== RGD2 (Rho-GTPase-activating protein RGD2), Saccharomyces cerevisiae ==

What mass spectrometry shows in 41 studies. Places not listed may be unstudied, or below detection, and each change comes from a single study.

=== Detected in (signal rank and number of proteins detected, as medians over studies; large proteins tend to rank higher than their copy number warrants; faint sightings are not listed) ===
- cultured cells: rank 1900 of 3800 (39 studies, middle half 1600 to 2300)

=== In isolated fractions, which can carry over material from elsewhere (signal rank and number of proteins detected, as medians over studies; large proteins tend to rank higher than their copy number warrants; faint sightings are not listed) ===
- cultured cells, 24,000 g pellet: rank 650 of 3400 (1 study)
- cultured cells, 78,000 g pellet: rank 730 of 2800 (1 study)
- cultured cells, crude membranes: rank 960 of 3500 (1 study)
- cultured cells, chromatin: rank 1100 of 4600 (1 study)

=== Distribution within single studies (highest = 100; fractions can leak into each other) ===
- fractions of cultured cells: carbonate-washed membranes 100, crude membranes 94, ER membranes, Rtn1 immunoisolation 44, whole 44
- fractions of cultured cells: 24,000 g pellet 100, 78,000 g pellet 72, 12,000 g pellet 47, 6,000 g pellet 13, down to cytosol 1

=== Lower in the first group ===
- 46 °C for 30 min vs 25 °C [soluble fraction of Saccharomyces cerevisiae cultures]: quantified only in 25 °C (n=3)

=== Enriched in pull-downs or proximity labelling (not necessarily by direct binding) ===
- GFP-Sgt1 pull-down vs GFP alone, at 30 °C [anti-GFP pull-downs from Saccharomyces cerevisiae cells expressing GFP or GFP-Sgt1]: 2.2× (n=4)
- GFP-Sgt1 pull-down vs GFP alone, after heat shock at 42 °C for 30 min [anti-GFP pull-downs from Saccharomyces cerevisiae cells expressing GFP or GFP-Sgt1]: 2.3× (n=4)

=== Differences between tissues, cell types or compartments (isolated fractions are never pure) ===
- Elo3-isolated ER membranes vs whole cell lysate [Saccharomyces cerevisiae cells expressing Elo3 bait grown in SCD complete medium]: 1.7× higher (n=3)
- Rtn1-isolated ER membranes vs whole cell lysate [Saccharomyces cerevisiae cells expressing Rtn1 bait grown in SCD complete medium]: 1.7× higher (n=3)